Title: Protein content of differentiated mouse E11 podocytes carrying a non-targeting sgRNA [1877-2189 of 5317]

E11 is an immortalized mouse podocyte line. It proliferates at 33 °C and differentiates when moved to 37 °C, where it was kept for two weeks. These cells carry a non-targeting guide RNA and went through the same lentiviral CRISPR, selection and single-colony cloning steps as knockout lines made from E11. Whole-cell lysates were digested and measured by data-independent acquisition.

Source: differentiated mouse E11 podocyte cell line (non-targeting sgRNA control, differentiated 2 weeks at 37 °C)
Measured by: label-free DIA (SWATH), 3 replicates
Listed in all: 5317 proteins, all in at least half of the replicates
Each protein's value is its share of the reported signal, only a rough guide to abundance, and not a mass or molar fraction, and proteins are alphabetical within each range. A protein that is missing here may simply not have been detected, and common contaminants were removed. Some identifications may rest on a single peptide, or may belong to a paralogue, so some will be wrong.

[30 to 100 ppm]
Abcb7 (Iron-sulfur clusters transporter ABCB7, mitochondrial); Abhd10 (Palmitoyl-protein thioesterase ABHD10, mitochondrial); Abhd11 (sn-1-specific diacylglycerol lipase ABHD11); Abhd14b (Putative protein-lysine deacylase ABHD14B); Abhd16a (Phosphatidylserine lipase ABHD16A); Abi1 (Abl interactor 1); Acad8 (Isobutyryl-CoA dehydrogenase, mitochondrial); Acp2 (Lysosomal acid phosphatase); Acp6 (Lysophosphatidic acid phosphatase type 6).
Acsl5 (Long-chain-fatty-acid--CoA ligase 5); Adsl (Adenylosuccinate lyase); Agpat1 (1-acyl-sn-glycerol-3-phosphate acyltransferase alpha); Aldh1l2 (Mitochondrial 10-formyltetrahydrofolate dehydrogenase); Aldh3a2 (Aldehyde dehydrogenase family 3 member A2); Amacr (Alpha-methylacyl-CoA racemase); Ank2/Afg3l2 (Ankyrin-2); Ank3 (Ankyrin-3); Ankfy1 (Rabankyrin-5).
Ano6 (Anoctamin-6); Apeh (Acylamino-acid-releasing enzyme); Apip (Methylthioribulose-1-phosphate dehydratase); Arfip1 (Arfaptin-1); Arhgdib (Rho GDP-dissociation inhibitor 2); Arl2 (ADP-ribosylation factor-like protein 2); Ass1 (Argininosuccinate synthase); Atp13a1 (Endoplasmic reticulum transmembrane helix translocase); Atp2b1/Atp2b4 (Plasma membrane calcium-transporting ATPase 1).
Atp2b4 (Plasma membrane calcium-transporting ATPase 4); Atp6ap2 (Renin receptor); Atp6v1b1 (V-type proton ATPase subunit B, kidney isoform); Atp6v1g1 (V-type proton ATPase subunit G 1); AW551984 (Expressed sequence AW551984); Bag3 (BAG family molecular chaperone regulator 3); Bcar1 (Breast cancer anti-estrogen resistance protein 1); Bcat1 (Branched-chain-amino-acid aminotransferase, cytosolic); Bgn (Biglycan).
Bicc1 (Protein bicaudal C homolog 1); Blvra (Biliverdin reductase A); Brix1 (Ribosome biogenesis protein BRX1 homolog); Btf3l4 (Transcription factor BTF3 homolog 4); Bud31 (Protein BUD31 homolog); Cbx5 (Chromobox protein homolog 5); Ccar2 (Cell cycle and apoptosis regulator protein 2); Ccdc124 (Coiled-coil domain-containing protein 124); Ccdc47 (PAT complex subunit CCDC47).
Ccdc6 (Coiled-coil domain-containing protein 6); Cd109 (CD109 antigen); Cd2bp2 (CD2 antigen cytoplasmic tail-binding protein 2); Cdc42ep1 (Cdc42 effector protein 1); Cggbp1 (CGG triplet repeat-binding protein 1); Chd2/Chd1/Chd8 (Chromodomain-helicase-DNA-binding protein 2); Chmp4b (Charged multivesicular body protein 4b); Chpf2 (Hexosyltransferase); Cirbp (Cold-inducible RNA-binding protein).
Ckap5 (Cytoskeleton-associated protein 5); Clic6/Clic5 (Chloride intracellular channel protein 6); Cnot1 (CCR4-NOT transcription complex subunit 1); Coa3 (Cytochrome c oxidase assembly factor 3 homolog, mitochondrial); Col4a6 (Collagen, type IV, alpha 6); Cox17 (Cytochrome c oxidase copper chaperone); Cpsf7 (Cleavage and polyadenylation specificity factor subunit 7); Crat (Carnitine O-acetyltransferase); Creb1 (Cyclic AMP-responsive element-binding protein 1).
Crkl (Crk-like protein); Crtap (Cartilage-associated protein); Cryz (Quinone oxidoreductase); Cryzl1 (Quinone oxidoreductase-like protein 1); Csf1 (Macrophage colony-stimulating factor 1); Csnk1a1 (Casein kinase I isoform alpha); Cstf3 (Cleavage stimulation factor subunit 3); Ctbp2 (C-terminal-binding protein 2); Ctnnal1 (Alpha-catulin).
Ctnnbl1 (Beta-catenin-like protein 1); Cul1 (Cullin-1); Cul2 (Cullin-2); Cul3 (Cullin-3); Cyp20a1 (Cytochrome P450 20A1); Cyrib (CYFIP-related Rac1 interactor B); Dctn4 (Dynactin subunit 4); Ddr1 (Epithelial discoidin domain-containing receptor 1); Ddx18 (ATP-dependent RNA helicase DDX18).
Ddx50 (ATP-dependent RNA helicase DDX50); Ddx60 (DExD/H box helicase 60); Derpc (Decreased expression in renal and prostate cancer protein); Dguok (Deoxyguanosine kinase, mitochondrial); Dhrs1 (Dehydrogenase/reductase SDR family member 1); Dis3 (Exosome complex exonuclease RRP44); Dnaja3 (DnaJ homolog subfamily A member 3, mitochondrial); Dnm3 (Dynamin-3); Dock7/Dock6 (Dedicator of cytokinesis protein 7).
Dpp7 (Dipeptidyl peptidase 2); Dr1 (Protein Dr1); Echdc3 (Enoyl-CoA hydratase domain-containing protein 3, mitochondrial); Eci3/Eci2 (Enoyl-CoA delta isomerase 3, peroxisomal); Ecpas (Proteasome adapter and scaffold protein ECM29); Egfr (Epidermal growth factor receptor); Eif2ak2 (Interferon-induced, double-stranded RNA-activated protein kinase); Eif2b4 (Translation initiation factor eIF2B subunit delta); Eif2b5 (Translation initiation factor eIF2B subunit epsilon).
Eif4ebp1 (Eukaryotic translation initiation factor 4E-binding protein 1); Elp1 (Elongator complex protein 1); Eml4 (Echinoderm microtubule-associated protein-like 4); Erap1 (Endoplasmic reticulum aminopeptidase 1); Erlin1 (Erlin-1); Exoc4 (Exocyst complex component 4); Fam136a (Protein FAM136A); Fam98b (Protein FAM98B); Far1 (Fatty acyl-CoA reductase 1).
Fbln1 (Fibulin-1); Fdps (Farnesyl pyrophosphate synthase); Flot2 (Flotillin-2); Fzd7 (Frizzled-7); Gfer (FAD-linked sulfhydryl oxidase ALR); Glb1 (Beta-galactosidase); Gm884 (Predicted gene 884); Gmfb (Glia maturation factor beta); Golgb1 (Golgi autoantigen, golgin subfamily b, macrogolgin 1).
Gorasp2 (Golgi reassembly-stacking protein 2); Gpx8 (Probable glutathione peroxidase 8); Gsk3b (Glycogen synthase kinase-3 beta); Gtpbp4 (GTP-binding protein 4); H2-L/H2-K1 (H-2 class I histocompatibility antigen, L-D alpha chain); Hagh (Hydroxyacylglutathione hydrolase, mitochondrial); Hccs (Holocytochrome c-type synthase); Hddc2 (5'-deoxynucleotidase HDDC2); Heatr1 (HEAT repeat-containing protein 1).
Hibadh (3-hydroxyisobutyrate dehydrogenase, mitochondrial); Hibch (3-hydroxyisobutyryl-CoA hydrolase, mitochondrial); Hip1r (Huntingtin-interacting protein 1-related protein); Hmga1 (High mobility group protein HMG-I/HMG-Y); Hmgcs1 (Hydroxymethylglutaryl-CoA synthase, cytoplasmic); Hspa14 (Heat shock 70 kDa protein 14); Hspa1l/Hspa1b/Hspa1a (Heat shock 70 kDa protein 1-like); Ifi47 (GTP-binding protein); Igf1r (Insulin-like growth factor 1 receptor).
Igf2bp3 (Insulin-like growth factor 2 mRNA-binding protein 3); Imp3 (U3 small nucleolar ribonucleoprotein protein IMP3); Inf2 (Inverted formin-2); Ints4 (Integrator complex subunit 4); Ints5 (Integrator complex subunit 5); Ipo9 (Importin-9); Ivd (Isovaleryl-CoA dehydrogenase, mitochondrial); Jagn1 (Protein jagunal homolog 1); Kct2 (Keratinocyte-associated transmembrane protein 2).
Kpna6/Kpna1 (Importin subunit alpha-7); Krr1 (KRR1 small subunit processome component homolog); Lamc1 (Laminin subunit gamma-1); Larp1 (La-related protein 1); Llgl2 (LLGL scribble cell polarity complex component 2); Lnpk (Endoplasmic reticulum junction formation protein lunapark); Lpcat3 (Lysophospholipid acyltransferase 5); Luc7l3 (Luc7-like protein 3); Macf1 (Microtubule-actin cross-linking factor 1, isoforms 1/2/3/4).
Mark3/Mark2 (MAP/microtubule affinity-regulating kinase 3); Mavs (Mitochondrial antiviral-signaling protein); Mcam (Cell surface glycoprotein MUC18); Mccc1 (Methylcrotonoyl-CoA carboxylase subunit alpha, mitochondrial); Mcrip1 (Mapk-regulated corepressor-interacting protein 1); Mecr (Enoyl-[acyl-carrier-protein] reductase, mitochondrial); Metap1 (Methionine aminopeptidase 1); Metap2 (Methionine aminopeptidase 2); Mfsd10 (Major facilitator superfamily domain-containing protein 10).
Mgst1 (Microsomal glutathione S-transferase 1); Micos13 (MICOS complex subunit MIC13); Micu2 (Calcium uptake protein 2, mitochondrial); Mob4 (MOB-like protein phocein); Mrpl11 (Large ribosomal subunit protein uL11m); Mrpl14 (Large ribosomal subunit protein uL14m); Mrpl15 (Large ribosomal subunit protein uL15m); Mrpl17 (Large ribosomal subunit protein bL17m); Mrpl19 (Large ribosomal subunit protein bL19m).
Mrpl28 (Large ribosomal subunit protein bL28m); Mrpl43 (Large ribosomal subunit protein mL43); Mrps17 (Small ribosomal subunit protein uS17m); Mrps23 (Small ribosomal subunit protein mS23); Mrps27 (Small ribosomal subunit protein mS27); Mrps34 (Small ribosomal subunit protein mS34); Mrto4 (mRNA turnover protein 4 homolog); Msh6 (DNA mismatch repair protein Msh6); Mt-Cyb (Cytochrome b).
Mtrex (Exosome RNA helicase MTR4); Mtx2 (Metaxin-2); Mxra7 (Matrix-remodeling-associated protein 7); Myo1b (Unconventional myosin-Ib); Naa50 (N-alpha-acetyltransferase 50); Naxd (ATP-dependent (S)-NAD(P)H-hydrate dehydratase); Ncbp1 (Nuclear cap-binding protein subunit 1); Ndufaf2 (NADH dehydrogenase [ubiquinone] 1 alpha subcomplex assembly factor 2); Nek7 (Serine/threonine-protein kinase Nek7).
Nfs1 (Cysteine desulfurase); Nhlrc2 (NHL repeat-containing protein 2); Nifk (MKI67 FHA domain-interacting nucleolar phosphoprotein); Noc2l (Nucleolar complex protein 2 homolog); Nop2 (28S rRNA (cytosine-C(5))-methyltransferase); Npc1 (NPC intracellular cholesterol transporter 1); Nrdc (Nardilysin); Nsdhl (Sterol-4-alpha-carboxylate 3-dehydrogenase, decarboxylating); Nudcd1 (NudC domain-containing protein 1).
Nup133 (Nuclear pore complex protein Nup133); Nup160 (Nuclear pore complex protein Nup160); Nup37 (Nucleoporin Nup37); Nup62 (Nuclear pore glycoprotein p62); Nup85 (Nuclear pore complex protein Nup85); Nup88 (Nuclear pore complex protein Nup88); Nup98 (Nuclear pore complex protein Nup98-Nup96); Olfr503 (Olfactory receptor 664); Opa1 (Dynamin-like GTPase OPA1, mitochondrial).
Osbp (Oxysterol-binding protein 1); Osbpl9 (Oxysterol-binding protein-related protein 9); Ostf1 (Osteoclast-stimulating factor 1); P3h1/P3h2 (Prolyl 3-hydroxylase 1); P3h2 (Prolyl 3-hydroxylase 2); Parp3 (Protein mono-ADP-ribosyltransferase PARP3); Pcca (Propionyl-CoA carboxylase alpha chain, mitochondrial); Pdcd5 (Programmed cell death protein 5); Pdpr (Pyruvate dehydrogenase phosphatase regulatory subunit, mitochondrial).
Pds5b (Sister chromatid cohesion protein PDS5 homolog B); Pgp (Glycerol-3-phosphate phosphatase); Pigs (GPI-anchor transamidase component PIGS); Pkd2 (Polycystin-2); Pnp (Purine nucleoside phosphorylase); Poglut3 (Protein O-glucosyltransferase 3); Polr2a (DNA-directed RNA polymerase II subunit RPB1); Polr2b (DNA-directed RNA polymerase II subunit RPB2); Polr2c (DNA-directed RNA polymerase II subunit RPB3).
Ppa2 (Inorganic pyrophosphatase 2, mitochondrial); Ppfibp1 (Liprin-beta-1); Ppig (Peptidyl-prolyl cis-trans isomerase G); Ppil1 (Peptidyl-prolyl cis-trans isomerase-like 1); Ppm1g (Protein phosphatase 1G); Ppp1r18 (Phostensin); Ppp2r5d (Serine/threonine-protein phosphatase 2A 56 kDa regulatory subunit); Ppp4c (Serine/threonine-protein phosphatase 4 catalytic subunit); Ppp6c (Serine/threonine-protein phosphatase 6 catalytic subunit).
Preb (Guanine nucleotide-exchange factor SEC12); Prkci (Protein kinase C iota type); Prmt5 (Protein arginine N-methyltransferase 5); Prpf38a (Pre-mRNA-splicing factor 38A); Prpf4 (U4/U6 small nuclear ribonucleoprotein Prp4); Ptpn1 (Tyrosine-protein phosphatase non-receptor type 1); Pum3 (Pumilio homolog 3); Pvr (Poliovirus receptor); Pxn (Paxillin).
Q91V76 (Ester hydrolase C11orf54 homolog); Rab11fip5 (Rab11 family-interacting protein 5); Rab12 (Ras-related protein Rab-12); Rab22a/Rab31 (Ras-related protein Rab-22A); Raver1 (Ribonucleoprotein PTB-binding 1); Rbm12 (RNA-binding protein 12); Rbm5/Rbm10 (RNA-binding protein 5); Rdh10 (Retinol dehydrogenase 10); Recql (ATP-dependent DNA helicase Q1).
Rfc4 (Replication factor C subunit 4); Rilp (Rab-interacting lysosomal protein); Rnmt (mRNA cap guanine-N(7) methyltransferase); Rraga (Ras-related GTP-binding protein A); S100a13 (Protein S100-A13); Scfd1 (Sec1 family domain-containing protein 1); Sdf2 (Stromal cell-derived factor 2); Sec23a (Protein transport protein Sec23A); Sec23ip (SEC23-interacting protein).
Sec24d (Sec24-related gene family, member D (S. cerevisiae)); Seh1l (Nucleoporin SEH1); Serinc1 (Serine incorporator 1); Skic8 (Superkiller complex protein 8); Slc12a4 (Solute carrier family 12 member 4); Slc15a4 (Solute carrier family 15 member 4); Slc16a1 (Monocarboxylate transporter 1); Slc35b1 (Solute carrier family 35 member B1); Slco2a1 (Solute carrier organic anion transporter family member 2A1).
Slk (STE20-like serine/threonine-protein kinase); Smc4 (Structural maintenance of chromosomes protein 4); Smtn (Smoothelin); Snrpb2 (U2 small nuclear ribonucleoprotein B''); Snx17 (Sorting nexin-17); Snx27 (Sorting nexin-27); Specc1l (Cytospin-A); Sptb/Sptbn1 (Spectrin beta chain, erythrocytic); Srp14 (Signal recognition particle 14 kDa protein).
Srp72 (Signal recognition particle subunit SRP72); Ssr3 (Translocon-associated protein subunit gamma); Stat3 (Signal transducer and activator of transcription 3); Stk24 (Serine/threonine-protein kinase 24); Sugt1 (Protein SGT1 homolog); Sun2 (SUN domain-containing protein 2); Sympk (Symplekin); Tbcb (Tubulin-folding cofactor B); Tgfb1i1 (Transforming growth factor beta-1-induced transcript 1 protein).
Thoc2 (THO complex subunit 2); Tmem165 (Putative divalent cation/proton antiporter TMEM165); Tmem19 (Transmembrane protein 19); Tmem70 (Transmembrane protein 70, mitochondrial); Tmx4 (Thioredoxin-related transmembrane protein 4); Tollip (Toll-interacting protein); Tomm34 (Mitochondrial import receptor subunit TOM34); Top2b (DNA topoisomerase 2-beta); Tor1b (Torsin-1B).
Tsg101 (Tumor susceptibility gene 101 protein); Tubg1 (Tubulin gamma-1 chain); Ubl4a (Ubiquitin-like protein 4A); Ubl5 (Ubiquitin-like protein 5); Ublcp1 (Ubiquitin-like domain-containing CTD phosphatase 1); Ufc1 (Ubiquitin-fold modifier-conjugating enzyme 1); Usp39 (Ubiquitin carboxyl-terminal hydrolase 39); Usp7 (Ubiquitin carboxyl-terminal hydrolase 7); Wdr36 (WD repeat domain 36).
Wnk1 (Serine/threonine-protein kinase WNK1); Xpot (Exportin-T); Xrcc5 (X-ray repair cross-complementing protein 5); Xrn2 (5'-3' exoribonuclease 2); Yipf3 (Protein YIPF3); Yme1l1 (ATP-dependent zinc metalloprotease YME1L1); Zfr (Zinc finger RNA-binding protein).